TCP1, CCT-alpha in Oryctolagus cuniculus [G1U9S7]

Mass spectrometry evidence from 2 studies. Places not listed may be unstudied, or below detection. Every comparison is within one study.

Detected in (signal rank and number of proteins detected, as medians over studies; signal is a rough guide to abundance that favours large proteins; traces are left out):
• heart left ventricle: rank 580 of 4300 (1 study)
• liver (Oryctolagus cuniculus with Rabbit haemorrhagic disease virus): rank 410 of 1200 (1 study)
• liver: rank 450 of 1100 (1 study)